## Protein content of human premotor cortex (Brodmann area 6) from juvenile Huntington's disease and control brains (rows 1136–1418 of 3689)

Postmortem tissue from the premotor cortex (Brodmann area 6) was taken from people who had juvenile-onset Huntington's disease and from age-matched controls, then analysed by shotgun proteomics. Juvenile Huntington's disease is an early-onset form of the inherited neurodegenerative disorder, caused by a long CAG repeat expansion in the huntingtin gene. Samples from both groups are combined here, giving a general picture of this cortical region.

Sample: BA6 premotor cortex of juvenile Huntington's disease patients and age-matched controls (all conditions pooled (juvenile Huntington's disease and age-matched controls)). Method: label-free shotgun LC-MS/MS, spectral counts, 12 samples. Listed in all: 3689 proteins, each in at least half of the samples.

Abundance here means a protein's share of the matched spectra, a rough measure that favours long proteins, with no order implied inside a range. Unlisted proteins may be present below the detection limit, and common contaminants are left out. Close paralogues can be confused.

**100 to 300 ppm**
ABHD12; ABI1; ACADSB; ACBD7; ACSS1; ACTR10; ACTR1B; ACYP2; ADGRL1; AGAP2; AMPD2; ANP32A; ANXA11; AP1B1; APOO; ARHGDIB; ARPC5L.
ARRB1; ATP1A3; ATP2B2; ATP5IF1; ATP6AP1; ATP6V0C; ATXN10; BCAS3; BCL2L13; BLVRA; BRSK2; C2CD2L; CA4; CAB39L; CALD1; CAMK1D; CAMKK1.
CAPG; CARMIL2; CCAR2; CD200; CD47; CDS2; CDV3; CHORDC1; CIT; CMBL; CNTFR; COL14A1; COPB1; COQ9; CP; CPLX1; CRTAC1.
CSNK2B; CUL4B; DCTN4; DDAH2; DDX5; DENR; DIP2B; DUSP3; EFR3B; EIF3L; EIF3M; ELMO1; EMD; EPS15; EXOC2; EXOC3; FAHD1.
FAM120A; FAM171B; FBXL16; FHL1; FKBP2; FLNB; FMN2; FN1; FUBP1; FYN; GABARAPL2; GABBR1; GABRA1; GABRB3; GAD2; GGCT; GGT7.
GNA11; GNB5; GNG2; GPM6B; GRIN2B; GRK2; GRM2; GRM5; GSK3B; GSPT1; GSTK1; GUCY1B1; GUK1; H1-4; H2AZ1/H2AZ2; HARS1; HDGFL3.
HEBP1; HECTD4; HINT2; HINT3; HIP1R; HNRNPH2; HSD17B12; IGHM; ILF2; INPP4A; JPT1; KGD4; KHDRBS1; KPNA3; KPNA4; KPNA6; KYAT3.
LAMA5; LGALSL; LIMCH1; LMO7; LRRC57; MAGI2; MAP7D1; MAPK8IP3; MARCKSL1; MATR3; MBLAC2; ME2; MPP2; MTCH1; MTOR; MTX1; MVP.
MYADM; MYH14; MYLK; NAGK; NCK2; NDUFA11; NDUFA2; NDUFA3; NDUFA4; NDUFA5; NDUFAB1; NDUFC2; NECAB1; NECAB2; NEDD4L; NFS1; NIPSNAP3A.
NMT1; NPLOC4; NPTXR; NT5DC3; NUCB1; NUDCD3; NUMA1; NUMBL; NUTF2; OCIAD1; OGA; OPTN; OXSR1; PBXIP1; PCYOX1; PDCD5; PDCD6.
PDE1A; PDE1B; PDK2; PDPK1; PFAS; PGRMC2; PHPT1; PITHD1; PITPNB; PITRM1; PKP4; PLPBP; PNP; POR; PPA2; PPFIA3; PPIF.
PPP1R14A; PPP2R5E; PPT1; PRMT1; PRMT5; PRPSAP2; PRRT3; PSMA3; PSMB2; PSMD4; PSMD6; PSME1; PTGES2; PTGR1; PURB; PVALB; RAB18.
RAB1B; RAB5C; RABEP1; RABL6; RACK1; RAD23A; REEP5; RFTN1; RHEB; RHOB; RHOG; RHOT1; RIDA; RMDN3; ROGDI; RPL10; RPL13A.
RPL5; RPN2; RPS11; RPS13; RPS19; RPS6; RPS6KA2; RTRAF; RUVBL1; S100B; SAR1A; SCFD1; SEC22B; SERPINE2; SGTB; SH3BGRL2; SLC1A4.
SLC44A1; SLK; SNX2; SNX4; SPART; SRGAP2; SRPK2; SRSF3; STK32C; STRN; STXBP3; TAGLN2; TARS1; TCEAL5; TCP11L1; TINAGL1; TIPRL.
TJP2; TKT; TMPO; TMT1A; TOLLIP; TOM1; TRIM28; TTC7B; TTR; TXN; TXNRD1; TXNRD2; UBE2K; UBE2M; UBQLN2; UPF1; VAC14.
VBP1; VCPIP1; VPS13A; VPS13C; VPS51; VPS52; VTA1; WASL; WDR37; WDR7; YKT6.